**ALDH5F2 (Succinate-semialdehyde dehydrogenase) in Glycine max**

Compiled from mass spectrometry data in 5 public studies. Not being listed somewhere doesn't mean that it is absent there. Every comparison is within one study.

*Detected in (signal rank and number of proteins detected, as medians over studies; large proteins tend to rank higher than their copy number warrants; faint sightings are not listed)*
- leaf (Glycine max with Tetranychus urticae)  no. 160 of 840 (1 study)
- root  no. 760 of 5500 (1 study)
- miso (microbial community with Glycine max)  no. 400 of 1200 (1 study)
- tofu  no. 450 of 1300 (1 study)
- radicle  no. 690 of 3100 (1 study)
- alternative protein food  no. 840 of 4300 (1 study)

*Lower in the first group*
- leaves of soybean plants (Glycine max); Tetranychus urticae infestation (21 days) vs not infested: quantified only in control 21 days (n=3)